Chlorocebus sabaeus ECD (Ecdysoneless cell cycle regulator) [A0A0D9R8G6]

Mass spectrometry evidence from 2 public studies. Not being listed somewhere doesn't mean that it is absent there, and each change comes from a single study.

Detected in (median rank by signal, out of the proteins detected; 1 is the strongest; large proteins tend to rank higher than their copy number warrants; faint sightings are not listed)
  Vero E6 cells: no. 3300 of 6100 (1 study)
  Vero E6 cells (Chlorocebus sabaeus with Severe acute respiratory syndrome coronavirus 2): no. 3700 of 6100 (1 study)
  COS-7 cells: no. 4900 of 7900 (1 study)